Cation-exchange-extracted dissolved polar metabolites in surface seawater at Station ALOHA

Seawater from 15 m depth at Station ALOHA, a long-term time-series site in the oligotrophic North Pacific Subtropical Gyre, was filtered through 0.2 µm filters. The filtrate was acidified, and its cationic and zwitterionic small molecules were captured on a strong cation-exchange resin and eluted with ammonia. The extract was analysed by HILIC LC-MS in positive mode.

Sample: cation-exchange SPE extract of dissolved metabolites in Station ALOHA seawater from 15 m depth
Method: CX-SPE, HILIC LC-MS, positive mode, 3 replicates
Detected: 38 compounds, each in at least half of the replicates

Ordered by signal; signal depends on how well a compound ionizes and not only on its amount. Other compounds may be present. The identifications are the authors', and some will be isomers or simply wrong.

Trimethylamine N-oxide
Betaine
Homarine
Dimethylsulfoniopropionate
Trigonelline
Proline
Isoleucine
Leucine
Carnitine
Stachydrine
Creatine
Hypoxanthine
Serine
Alanine
Glutamic acid
Glutamine
Histidine
Ornithine
Turicine
Betonicine
Methionine sulfoxide
Glycine
beta-Alanine
Arsenobetaine
Ectoine
Citrulline
CAR 2:0
Tyrosine
Asparagine
Guanine
Aspartic acid
4-Hydroxyisoleucine
Cytosine
Lysine
Sarcosine
N6-Acetyllysine
CAR 3:0
Glutamylphenylalanine

Trimethylamine N-oxide has the strongest signal, followed by glycine betaine, homarine and DMSP, all methylated osmolytes made by marine microbes. Arsenobetaine, an arsenic-containing betaine well known from marine organisms, is also detected.